## ftsZ (Cell division protein FtsZ) in Bacteroides thetaiotaomicron

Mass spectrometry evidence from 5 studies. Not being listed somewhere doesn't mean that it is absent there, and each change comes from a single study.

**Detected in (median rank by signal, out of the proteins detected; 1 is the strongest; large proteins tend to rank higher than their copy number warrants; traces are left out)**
cultured cells — no. 400 of 1900 (4 studies, 300 to 720)
cultured cells (Bacteroides thetaiotaomicron with Agathobacter rectalis) — no. 480 of 2000 (1 study)

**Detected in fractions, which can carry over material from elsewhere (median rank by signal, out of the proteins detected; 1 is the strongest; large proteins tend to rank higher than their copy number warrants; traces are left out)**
cultured cells, membranes — no. 580 of 3200 (1 study)